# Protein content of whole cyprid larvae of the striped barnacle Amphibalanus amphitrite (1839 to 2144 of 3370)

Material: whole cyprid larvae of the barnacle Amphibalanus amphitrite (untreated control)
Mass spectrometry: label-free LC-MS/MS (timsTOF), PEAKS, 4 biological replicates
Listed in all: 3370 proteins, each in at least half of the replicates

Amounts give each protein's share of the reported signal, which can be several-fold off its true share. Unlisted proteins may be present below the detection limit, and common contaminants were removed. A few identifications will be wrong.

XP_043247648.1 (ER membrane protein complex subunit 10-like isoform X2): 27 ppm, found in 2 of 4; XP_043221711.1 (transmembrane emp24 domain-containing protein 5-like): 27 ppm; XP_043193767.1 (protein kinase C brain isozyme-like isoform X7): 27 ppm, found in 3 of 4; XP_043246874.1 (pre-mRNA-splicing factor RBM22-like isoform X3): 27 ppm; XP_043241533.1 (5'-AMP-activated protein kinase subunit beta-1-like): 27 ppm, found in 3 of 4; XP_043201605.1 (aldehyde dehydrogenase family 3 member B1-like isoform X1): 26 ppm; XP_043229498.1 (putative transferase CAF17 homolog mitochondrial isoform X1): 26 ppm; XP_043217068.1 (collagen alpha-1(I) chain-like isoform X5): 26 ppm, found in 3 of 4; XP_043206845.1 (ADP-dependent glucokinase-like): 26 ppm, found in 2 of 4; XP_043226127.1 (AMP deaminase 2-like): 26 ppm; XP_043221693.1 (cytosol aminopeptidase-like isoform X5): 26 ppm, found in 2 of 4; XP_043205609.1 (SH3 domain-containing kinase-binding protein 1-like isoform X26): 26 ppm, found in 3 of 4; XP_043205612.1 (SH3 domain-containing kinase-binding protein 1-like isoform X28): 26 ppm, found in 3 of 4; XP_043205606.1 (SH3 domain-containing kinase-binding protein 1-like isoform X24): 26 ppm, found in 3 of 4; XP_043212975.1 (uncharacterized protein LOC122377086 isoform X2): 26 ppm; XP_043219096.1 (vesicular integral-membrane protein VIP36-like): 26 ppm; XP_043229153.1 (nuclear transcription factor Y subunit gamma-like isoform X4): 26 ppm, found in 3 of 4.
XP_043208574.1 (FAS-associated factor 2-like): 26 ppm; XP_043202328.1 (SUMO-activating enzyme subunit 1-like isoform X2): 26 ppm; XP_043195569.1 (ribosome production factor 2 homolog isoform X1): 26 ppm; XP_043216121.1 (sulfotransferase family cytosolic 1B member 1-like): 26 ppm; XP_043203997.1 (chitin deacetylase 1-like): 26 ppm, found in 3 of 4; XP_043236035.1 (nicalin-like): 26 ppm; XP_043239210.1 (carnitine O-acetyltransferase-like isoform X2): 26 ppm; XP_043190608.1 (metaxin-2-like): 26 ppm; XP_043237004.1 (surface protein-like): 26 ppm; XP_043218032.1 (prostaglandin reductase 2-like): 26 ppm, found in 3 of 4; XP_043237677.1 (unc-112-related protein-like isoform X4): 26 ppm; XP_043207694.1 (LIM domain and actin-binding protein 1-like isoform X4): 26 ppm, found in 3 of 4; XP_043225663.1 (chromatin assembly factor 1 p55 subunit isoform X1): 26 ppm; XP_043228541.1 (integrin alpha-PS1-like isoform X2): 26 ppm; XP_043196440.1 (acetyl-CoA acetyltransferase cytosolic-like isoform X1): 26 ppm, found in 2 of 4; XP_043190137.1 (ATPase H(+)-transporting accessory protein 2-like): 26 ppm; XP_043219652.1 (ATPase H(+)-transporting accessory protein 2-like): 26 ppm.
XP_043205969.1 (methyltransferase-like 26 isoform X3): 26 ppm, found in 2 of 4; XP_043194307.1 (secretory carrier-associated membrane protein 1-like isoform X2): 26 ppm, found in 3 of 4; XP_043206241.1 (histone-lysine N-methyltransferase SUV39H2-like isoform X1): 26 ppm; XP_043209301.1 (ATP-dependent (S)-NAD(P)H-hydrate dehydratase-like isoform X2): 26 ppm; XP_043213905.1 (NADP-dependent malic enzyme-like): 25 ppm; XP_043200548.1 (erlin-1-like): 25 ppm; XP_043195708.1 (peptidylglycine alpha-amidating monooxygenase-like isoform X10): 25 ppm, found in 3 of 4; XP_043220626.1 (L-xylulose reductase-like): 25 ppm; XP_043241545.1 (mitochondrial import inner membrane translocase subunit TIM16-like): 25 ppm, found in 3 of 4; XP_043199253.1 (glutathione hydrolase 1 proenzyme-like): 25 ppm; XP_043220889.1 (protein tumorous imaginal discs mitochondrial-like isoform X1): 25 ppm; XP_043213617.1 (5'-AMP-activated protein kinase subunit gamma-2-like isoform X7): 25 ppm, found in 3 of 4; XP_043196020.1 (N-acetylglucosamine-6-phosphate deacetylase-like): 25 ppm; XP_043222931.1 (probable peptidyl-tRNA hydrolase 2): 25 ppm; XP_043247208.1 (uncharacterized protein LOC122394401): 25 ppm; XP_043205908.1 (uncharacterized protein LOC122372590): 25 ppm; XP_043190338.1 (titin-like isoform X3): 25 ppm.
XP_043199913.1 (tyrosine-protein kinase CSK-like): 25 ppm, found in 3 of 4; XP_043199917.1 (tyrosine-protein kinase CSK-like): 25 ppm; XP_043216156.1 (DNA-directed RNA polymerases I and III subunit RPAC1-like isoform X3): 25 ppm, found in 3 of 4; XP_043240022.1 (transcription factor A mitochondrial-like isoform X1): 25 ppm, found in 2 of 4; XP_043240034.1 (transcription factor A mitochondrial-like isoform X2): 25 ppm, found in 2 of 4; XP_043211269.1 (uncharacterized protein LOC122375801 isoform X2): 25 ppm, found in 3 of 4; XP_043193208.1 (uncharacterized protein LOC122365767 isoform X14): 25 ppm, found in 3 of 4; XP_043196809.1 (deubiquitinase OTUD6B-like isoform X2): 25 ppm; XP_043227077.1 (NADH dehydrogenase [ubiquinone] 1 alpha subcomplex subunit 7-like): 25 ppm; XP_043205774.1 (hydroxyacyl-coenzyme A dehydrogenase mitochondrial-like): 25 ppm; XP_043246971.1 (protein tyrosine phosphatase type IVA 3-like): 25 ppm; XP_043214516.1 (UBX domain-containing protein 6-like): 25 ppm; XP_043213075.1 (multiple inositol polyphosphate phosphatase 1-like partial): 25 ppm; XP_043227303.1 (uncharacterized protein LOC122384224 isoform X2): 25 ppm, found in 3 of 4; XP_043217366.1 (FUN14 domain-containing protein 1-like): 25 ppm, found in 3 of 4; XP_043217790.1 (adenosylhomocysteinase-like 1 isoform X2): 25 ppm; XP_043212711.1 (sorbin and SH3 domain-containing protein 1-like isoform X16): 25 ppm, found in 3 of 4.
XP_043193160.1 (serine protease HTRA2 mitochondrial-like isoform X1): 24 ppm; XP_043231802.1 (serine/threonine-protein phosphatase 5-like isoform X3): 24 ppm, found in 2 of 4; XP_043200536.1 (uncharacterized PE-PGRS family protein PE_PGRS54-like isoform X7): 24 ppm, found in 2 of 4; XP_043246094.1 (tudor domain-containing protein 7A-like): 24 ppm, found in 3 of 4; XP_043197305.1 (BTB/POZ domain-containing protein kctd15-like): 24 ppm, found in 2 of 4; XP_043188884.1 (glucose 1-dehydrogenase-like isoform X1): 24 ppm, found in 3 of 4; XP_043237598.1 (apoptosis-inducing factor 3-like): 24 ppm, found in 3 of 4; XP_043219880.1 (nicastrin-like isoform X2): 24 ppm, found in 3 of 4; XP_043191746.1 (testis-expressed protein 264-like): 24 ppm; XP_043192130.1 (ubiquitin-conjugating enzyme E2 L3-like): 24 ppm, found in 3 of 4; XP_043196350.1 (dnaJ homolog subfamily B member 12-like): 24 ppm; XP_043194975.1 (GTP-binding nuclear protein Ran-like): 24 ppm, found in 3 of 4; XP_043201835.1 (uncharacterized protein LOC122370364): 24 ppm, found in 3 of 4; XP_043234032.1 (dynamin-like): 24 ppm; XP_043245194.1 (dnaJ homolog subfamily C member 2-like): 24 ppm; XP_043245427.1 (39S ribosomal protein L13 mitochondrial-like): 24 ppm; XP_043242117.1 (calpain-5-like isoform X1): 24 ppm, found in 3 of 4.
XP_043242118.1 (calpain-5-like isoform X2): 24 ppm, found in 3 of 4; XP_043215455.1 (coiled-coil domain-containing protein 25-like): 24 ppm; XP_043245141.1 (isochorismatase domain-containing protein 1-like): 24 ppm; XP_043242265.1 (pyridoxal-dependent decarboxylase domain-containing protein 1-like): 23 ppm; XP_043216665.1 (replication factor C subunit 2-like isoform X1): 23 ppm; XP_043235801.1 (uncharacterized protein LOC122388641): 23 ppm; XP_043235632.1 (uncharacterized protein LOC122388517): 23 ppm; XP_043190344.1 (band 7 protein AGAP004871-like): 23 ppm, found in 2 of 4; XP_043233424.1 (salt stress root protein RS1-like isoform X3): 23 ppm, found in 3 of 4; XP_043246183.1 (adult-specific cuticular protein ACP-20-like): 23 ppm, found in 2 of 4; XP_043215000.1 (guanylate kinase-like): 23 ppm; XP_043190868.1 (zinc finger RNA-binding protein-like isoform X1): 23 ppm; XP_043190869.1 (zinc finger RNA-binding protein-like isoform X2): 23 ppm; XP_043215151.1 (von Willebrand factor A domain-containing protein 8-like isoform X2): 23 ppm, found in 3 of 4; XP_043203177.1 (neither inactivation nor afterpotential protein C-like): 23 ppm; XP_043190000.1 (adapter molecule Crk-like partial): 23 ppm, found in 3 of 4; XP_043232619.1 (mannose-6-phosphate isomerase-like): 23 ppm.
XP_043207587.1 (4-trimethylaminobutyraldehyde dehydrogenase-like): 23 ppm; XP_043239581.1 (tyrosine-protein phosphatase non-receptor type 23-like): 23 ppm; XP_043242565.1 (uncharacterized protein KIAA0754-like): 23 ppm; XP_043204656.1 (transducin beta-like protein 2): 23 ppm, found in 3 of 4; XP_043241203.1 (programmed cell death protein 4-like): 23 ppm; XP_043246293.1 (glucosamine 6-phosphate N-acetyltransferase-like): 23 ppm, found in 3 of 4; XP_043232919.1 (28S ribosomal protein S2 mitochondrial-like isoform X1): 23 ppm; XP_043218941.1 (U4/U6 small nuclear ribonucleoprotein Prp3-like isoform X2): 23 ppm; XP_043228177.1 (striatin-like): 23 ppm; XP_043204618.1 (sulfotransferase 1A1-like): 23 ppm; XP_043201052.1 (pre-mRNA 3'-end-processing factor FIP1-like isoform X4): 23 ppm, found in 2 of 4; XP_043210904.1 (glutathione S-transferase-like isoform X1): 22 ppm; XP_043195003.1 (LDLR chaperone boca-like): 22 ppm, found in 3 of 4; XP_043225806.1 (alpha-taxilin-like): 22 ppm; XP_043239960.1 (ATP-dependent RNA helicase me31b-like): 22 ppm; XP_043228988.1 (sulfotransferase 1E1-like): 22 ppm, found in 3 of 4; XP_043234607.1 (pyrroline-5-carboxylate reductase 3-like): 22 ppm, found in 2 of 4.
XP_043221351.1 (39S ribosomal protein L48 mitochondrial-like): 22 ppm; XP_043241456.1 (L-xylulose reductase-like): 22 ppm, found in 3 of 4; XP_043229134.1 (HBS1-like protein isoform X1): 22 ppm; XP_043201142.1 (CD109 antigen-like): 22 ppm; XP_043195767.1 (protein tyrosine phosphatase type IVA 3-like partial): 22 ppm, found in 3 of 4; XP_043190501.1 (ataxin-3-like): 22 ppm, found in 3 of 4; XP_043234331.1 (nucleolar GTP-binding protein 2-like): 22 ppm; XP_043230376.1 (mitochondrial import inner membrane translocase subunit TIM50-like): 22 ppm, found in 3 of 4; XP_043198702.1 (mitochondrial import inner membrane translocase subunit TIM50-like): 22 ppm, found in 3 of 4; XP_043204435.1 (nucleoprotein TPR-like): 22 ppm, found in 3 of 4; XP_043194882.1 (nucleolar transcription factor 1-B-like): 22 ppm; XP_043195202.1 (SUMO-activating enzyme subunit 2-like isoform X1): 22 ppm, found in 3 of 4; XP_043247192.1 (39S ribosomal protein L16 mitochondrial-like): 22 ppm; XP_043208903.1 (28S ribosomal protein S5 mitochondrial-like): 22 ppm; XP_043218927.1 (THO complex subunit 1-like): 22 ppm; XP_043219994.1 (beta-hexosaminidase subunit beta-like): 22 ppm, found in 3 of 4; XP_043245647.1 (protein phosphatase 1 regulatory subunit 12B-like isoform X9): 22 ppm, found in 3 of 4.
XP_043207168.1 (ran-binding protein 3-like isoform X1): 21 ppm; XP_043218170.1 (U3 small nucleolar RNA-associated protein 4 homolog): 21 ppm; XP_043227292.1 (U3 small nucleolar RNA-associated protein 4 homolog): 21 ppm; XP_043191824.1 (protein tumorous imaginal discs mitochondrial-like isoform X1): 21 ppm, found in 3 of 4; XP_043220473.1 (importin subunit alpha-6-like isoform X1): 21 ppm, found in 3 of 4; XP_043210262.1 (cyclin-dependent-like kinase 5): 21 ppm; XP_043224243.1 (CTP synthase 1-like): 21 ppm; XP_043199125.1 (histone-arginine methyltransferase CARMER-like isoform X3): 21 ppm; XP_043223944.1 (LEM domain-containing protein 1-like isoform X3): 21 ppm, found in 3 of 4; XP_043194233.1 (leucine-rich repeat flightless-interacting protein 2-like isoform X4): 21 ppm, found in 3 of 4; XP_043218160.1 (ubiquitin carboxyl-terminal hydrolase 47-like isoform X2): 21 ppm; XP_043218162.1 (ubiquitin carboxyl-terminal hydrolase 47-like isoform X2): 21 ppm, found in 3 of 4; XP_043214544.1 (uncharacterized protein LOC122377961 isoform X2): 21 ppm, found in 3 of 4; XP_043205996.1 (methionine--tRNA ligase cytoplasmic-like): 21 ppm; XP_043206437.1 (ribosomal L1 domain-containing protein 1-like): 21 ppm; XP_043205629.1 (RNA polymerase II subunit A C-terminal domain phosphatase SSU72-like): 21 ppm; XP_043245338.1 (COP9 signalosome complex subunit 5-like isoform X2): 21 ppm.
XP_043194739.1 (WW domain-binding protein 11-like): 21 ppm, found in 3 of 4; XP_043199295.1 (serine protease HTRA2 mitochondrial-like): 21 ppm, found in 3 of 4; XP_043214319.1 (enoyl-[acyl-carrier-protein] reductase mitochondrial-like): 21 ppm, found in 2 of 4; XP_043224990.1 (polypeptide N-acetylgalactosaminyltransferase 1-like): 21 ppm, found in 3 of 4; XP_043239056.1 (kynurenine aminotransferase-like isoform X3): 21 ppm, found in 2 of 4; XP_043216549.1 (uncharacterized protein YMR196W-like): 21 ppm, found in 3 of 4; XP_043190278.1 (tax1-binding protein 3 homolog isoform X2): 21 ppm, found in 3 of 4; XP_043199168.1 (AH receptor-interacting protein-like): 21 ppm, found in 3 of 4; XP_043220294.1 (iron-sulfur cluster assembly scaffold protein IscU-like): 21 ppm, found in 3 of 4; XP_043200539.1 (uridine 5'-monophosphate synthase-like): 21 ppm, found in 2 of 4; XP_043199583.1 (X-ray repair cross-complementing protein 6-like isoform X2): 21 ppm; XP_043238735.1 (trypsin-1-like): 20 ppm, found in 3 of 4; XP_043212771.1 (A disintegrin and metalloproteinase with thrombospondin motifs 4-like isoform X1): 20 ppm; XP_043220928.1 (nardilysin-like isoform X2): 20 ppm; XP_043239611.1 (nardilysin-like): 20 ppm; XP_043230944.1 (oxidoreductase tpcG-like): 20 ppm; XP_043192806.1 (transcriptional activator protein Pur-beta-B-like isoform X5): 20 ppm, found in 3 of 4.
XP_043216207.1 (acetyl-coenzyme A synthetase cytoplasmic-like): 20 ppm, found in 3 of 4; XP_043246275.1 (N-terminal kinase-like protein): 20 ppm, found in 3 of 4; XP_043208797.1 (39S ribosomal protein L55 mitochondrial-like): 20 ppm; XP_043245984.1 (2-oxoglutarate-Fe(II) type oxidoreductase ppzD-like): 20 ppm, found in 3 of 4; XP_043236195.1 (ketimine reductase mu-crystallin-like): 20 ppm; XP_043205657.1 (protein PTCD3 homolog mitochondrial-like isoform X1): 20 ppm; XP_043217136.1 (poly): 20 ppm; XP_043191336.1 (poly): 20 ppm; XP_043197666.1 (UDP-glucose 6-dehydrogenase-like): 20 ppm; XP_043201641.1 (small nuclear ribonucleoprotein Sm D1-like): 20 ppm; XP_043207481.1 (tubulin alpha-2/alpha-4 chain-like): 20 ppm; XP_043233416.1 (thioredoxin-like protein 4A): 20 ppm; XP_043193811.1 (probable rRNA-processing protein EBP2): 20 ppm; XP_043203762.1 (poly(U)-specific endoribonuclease-C-like): 20 ppm; XP_043208450.1 (poly(U)-specific endoribonuclease-C-like): 20 ppm; XP_043236727.1 (probable glutamine--tRNA ligase): 20 ppm; XP_043188898.1 (glutathione S-transferase 1-1-like): 20 ppm.
XP_043243226.1 (Parkinson disease protein 7 homolog): 20 ppm, found in 2 of 4; XP_043247161.1 (peptidyl-prolyl cis-trans isomerase-like 1): 20 ppm, found in 3 of 4; XP_043212428.1 (tubulin alpha-8 chain-like isoform X2): 20 ppm; XP_043224621.1 (protein disulfide-isomerase A5-like): 20 ppm; XP_043198704.1 (uncharacterized protein LOC122368568 isoform X19): 20 ppm, found in 3 of 4; XP_043202613.1 (signal recognition particle subunit SRP68-like): 20 ppm, found in 2 of 4; XP_043188620.1 (MAGUK p55 subfamily member 7-like isoform X2): 19 ppm; XP_043201501.1 (EKC/KEOPS complex subunit TPRKB-like): 19 ppm; XP_043190994.1 (ethanolamine kinase 1-like isoform X3): 19 ppm, found in 3 of 4; XP_043224953.1 (nuclear pore complex protein Nup98-Nup96-like): 19 ppm; XP_043231321.1 (tyrosine-protein kinase Src42A-like): 19 ppm; XP_043227152.1 (pre-mRNA-processing factor 39-like isoform X2): 19 ppm, found in 2 of 4; XP_043217612.1 (uncharacterized peptidase C1-like protein F26E4.3): 19 ppm, found in 3 of 4; XP_043200257.1 (endoplasmic reticulum resident protein 44-like isoform X2): 19 ppm; XP_043189320.1 (synapsin-like): 19 ppm, found in 3 of 4; XP_043220341.1 (uncharacterized protein LOC122380875): 19 ppm; XP_043226887.1 (proteasome activator complex subunit 3-like isoform X2): 19 ppm.
XP_043213549.1 (kielin/chordin-like protein isoform X2): 19 ppm; XP_043208922.1 (methionine--tRNA ligase cytoplasmic-like): 19 ppm; XP_043240929.1 (NAD-dependent protein deacetylase sirtuin-2-like): 19 ppm, found in 3 of 4; XP_043210556.1 (leukocyte elastase inhibitor-like): 19 ppm; XP_043230154.1 (glycine--tRNA ligase-like isoform X1): 19 ppm; XP_043216485.1 (ER membrane protein complex subunit 1-like): 19 ppm; XP_043230921.1 (lipoyltransferase 1 mitochondrial-like): 19 ppm; XP_043242292.1 (larval cuticle protein LCP-22-like): 19 ppm; XP_043221495.1 (double-stranded RNA-specific editase 1-like): 19 ppm; XP_043199656.1 (DAZ-associated protein 1-like isoform X2): 19 ppm; XP_043191502.1 (uncharacterized protein LOC122364809 isoform X3): 19 ppm; XP_043215236.1 (DNA topoisomerase 2-alpha-like isoform X2): 19 ppm, found in 3 of 4; XP_043220914.1 (nuclear autoantigenic sperm protein-like isoform X5): 19 ppm, found in 3 of 4; XP_043216003.1 (superoxide dismutase): 19 ppm; XP_043229800.1 (nuclear pore complex protein Nup107-like): 19 ppm, found in 2 of 4; XP_043208782.1 (translation initiation factor eIF-2B subunit alpha-like isoform X2): 19 ppm, found in 3 of 4; XP_043235773.1 (39S ribosomal protein L38 mitochondrial-like): 19 ppm, found in 3 of 4.
XP_043193869.1 (failed axon connections homolog): 18 ppm; XP_043212637.1 (lysosomal alpha-mannosidase-like): 18 ppm, found in 3 of 4; XP_043202165.1 (myoglobin-like isoform X2): 18 ppm; XP_043243945.1 (phosphoribosyl pyrophosphate synthase-associated protein 2-like isoform X11): 18 ppm, found in 3 of 4; XP_043198558.1 (uncharacterized protein LOC122368568 isoform X2): 18 ppm, found in 2 of 4; XP_043205669.1 (protein Skeletor isoforms B/C-like partial): 18 ppm, found in 2 of 4; XP_043229895.1 (COP9 signalosome complex subunit 2-like): 18 ppm, found in 3 of 4; XP_043206058.1 (insulin-degrading enzyme-like): 18 ppm; XP_043212942.1 (insulin-degrading enzyme-like): 18 ppm; XP_043197635.1 (holocytochrome c-type synthase-like isoform X2): 18 ppm; XP_043242504.1 (glutathione S-transferase 1-1-like): 18 ppm, found in 2 of 4; XP_043212518.1 (trypsin-1-like): 18 ppm; XP_043210770.1 (damage-control phosphatase ARMT1-like isoform X1): 18 ppm; XP_043224106.1 (uncharacterized protein LOC122382613): 18 ppm; XP_043204384.1 (synapse-associated protein of 47 kDa-like isoform X2): 18 ppm, found in 2 of 4; XP_043194683.1 (uncharacterized protein LOC122366458 isoform X3): 18 ppm, found in 3 of 4; XP_043239003.1 (proteoglycan 4-like): 18 ppm.
XP_043212454.1 (probable caffeoyl-CoA O-methyltransferase 2): 18 ppm; XP_043219244.1 (RNA transcription translation and transport factor protein-like): 18 ppm, found in 3 of 4; XP_043222078.1 (ribonuclease H1-like isoform X2): 18 ppm; XP_043205636.1 (protein Gawky-like): 18 ppm; XP_043191098.1 (SUMO-conjugating enzyme UBC9-B isoform X3): 18 ppm, found in 3 of 4; XP_043210188.1 (uncharacterized protein LOC122375083): 18 ppm; XP_043219748.1 (SWI/SNF-related matrix-associated actin-dependent regulator of chromatin subfamily A member 5-like): 18 ppm, found in 3 of 4; XP_043210540.1 (glutamate carboxypeptidase 2-like): 18 ppm; XP_043240543.1 (eukaryotic translation initiation factor 4E type 2-like): 18 ppm, found in 3 of 4; XP_043211455.1 (protein kinase C and casein kinase substrate in neurons protein 2-like isoform X1): 18 ppm; XP_043244042.1 (arfaptin-2-like): 18 ppm, found in 3 of 4; XP_043247367.1 (dynamin-1-like protein): 18 ppm, found in 2 of 4; XP_043220845.1 (calcineurin B homologous protein 1-like): 18 ppm; XP_043225892.1 (28S ribosomal protein S9 mitochondrial-like isoform X3): 18 ppm, found in 3 of 4; XP_043195523.1 (tRNA (cytosine(34)-C(5))-methyltransferase-like): 18 ppm; XP_043241630.1 (ERI1 exoribonuclease 3-like isoform X1): 17 ppm; XP_043215214.1 (prostaglandin E synthase 2-like isoform X2): 17 ppm, found in 3 of 4.
XP_043231454.1 (scoloptoxin SSD14-like): 17 ppm, found in 3 of 4; XP_043237001.1 (scoloptoxin SSD14-like isoform X3): 17 ppm, found in 3 of 4; XP_043196358.1 (eukaryotic translation initiation factor 2A-like): 17 ppm; XP_043244657.1 (uncharacterized protein LOC122393090 isoform X3): 17 ppm, found in 3 of 4; XP_043218781.1 (phosphatidylinositol-binding clathrin assembly protein LAP-like isoform X4): 17 ppm; XP_043231359.1 (protein HGH1 homolog isoform X2): 17 ppm; XP_043231903.1 (uncharacterized protein LOC122386615 isoform X1): 17 ppm, found in 3 of 4; XP_043222955.1 (cell cycle control protein 50A-like isoform X2): 17 ppm, found in 3 of 4; XP_043230734.1 (cuticle protein 2-like): 17 ppm; XP_043197523.1 (titin homolog isoform X2): 17 ppm; XP_043197047.1 (regulator of microtubule dynamics protein 1-like isoform X2): 17 ppm, found in 3 of 4; XP_043239172.1 (tyrosine-protein phosphatase non-receptor type 2-like isoform X3): 17 ppm; XP_043244850.1 (ras-related protein Rab-14): 17 ppm; XP_043235334.1 (39S ribosomal protein L15 mitochondrial-like): 17 ppm; XP_043238125.1 (prophage side tail fiber protein homolog StfR-like isoform X1): 17 ppm; XP_043212504.1 (cytochrome P450 CYP12A2-like): 17 ppm, found in 3 of 4; XP_043233031.1 (hsp70-binding protein 1-like): 17 ppm.
XP_043214985.1 (beta-galactosidase-1-like protein 2 isoform X1): 17 ppm, found in 3 of 4; XP_043193125.1 (uncharacterized protein LOC122365729 isoform X2): 17 ppm, found in 3 of 4; XP_043223759.1 (ubiquitin carboxyl-terminal hydrolase MINDY-1-like isoform X2): 17 ppm, found in 3 of 4; XP_043219151.1 (dnaJ homolog subfamily C member 9-like): 17 ppm; XP_043247191.1 (glutamine amidotransferase-like class 1 domain-containing protein 3A mitochondrial isoform X2): 17 ppm; XP_043229604.1 (co-chaperone protein daf-41-like isoform X1): 17 ppm, found in 3 of 4; XP_043217503.1 (probable 39S ribosomal protein L24 mitochondrial): 17 ppm, found in 3 of 4; XP_043195818.1 (inactive peptidyl-prolyl cis-trans isomerase FKBP6-like): 17 ppm, found in 3 of 4; XP_043207291.1 (28S ribosomal protein S34 mitochondrial-like): 17 ppm; XP_043212071.1 (ER membrane protein complex subunit 8-like): 17 ppm; XP_043224863.1 (uncharacterized protein LOC122382948 isoform X2): 17 ppm; XP_043196431.1 (28S ribosomal protein S30 mitochondrial-like isoform X2): 17 ppm; XP_043206789.1 (28S ribosomal protein S30 mitochondrial-like isoform X2): 17 ppm; XP_043230086.1 (low-density lipoprotein receptor-related protein 2-like): 17 ppm; XP_043200978.1 (liprin-beta-1-like isoform X17): 17 ppm; XP_043245145.1 (microtubule-actin cross-linking factor 1-like isoform X39): 17 ppm; XP_043214042.1 (fibroin heavy chain-like): 17 ppm.
XP_043245042.1 (copine-8-like): 17 ppm; XP_043223839.1 (soma ferritin-like): 17 ppm, found in 3 of 4; XP_043236198.1 (DNA-directed RNA polymerase II subunit RPB11-like): 17 ppm, found in 2 of 4; XP_043190677.1 (MAP/microtubule affinity-regulating kinase 3-like isoform X1): 16 ppm, found in 2 of 4; XP_043239138.1 (nitric oxide synthase-like protein isoform X2): 16 ppm, found in 2 of 4; XP_043207315.1 (CCR4-NOT transcription complex subunit 3-like isoform X2): 16 ppm, found in 2 of 4; XP_043235089.1 (probable cytosolic iron-sulfur protein assembly protein CIAO1 isoform X2): 16 ppm, found in 2 of 4; XP_043197109.1 (probable cytosolic iron-sulfur protein assembly protein CIAO1 isoform X2): 16 ppm, found in 2 of 4; XP_043203118.1 (minor histocompatibility antigen H13-like): 16 ppm; XP_043209122.1 (gamma-soluble NSF attachment protein-like): 16 ppm; XP_043245872.1 (calcium uniporter protein mitochondrial-like isoform X2): 16 ppm, found in 3 of 4; XP_043229000.1 (39S ribosomal protein L37 mitochondrial-like): 16 ppm, found in 3 of 4; XP_043202807.1 (indole-3-acetaldehyde oxidase-like isoform X1): 16 ppm; XP_043234629.1 (calcyclin-binding protein-like): 16 ppm, found in 2 of 4; XP_043234260.1 (ATP synthase subunit e mitochondrial-like): 16 ppm, found in 2 of 4; XP_043212095.1 (mitochondrial-processing peptidase subunit beta-like): 16 ppm; XP_043225406.1 (alpha-1-antiproteinase F-like): 16 ppm.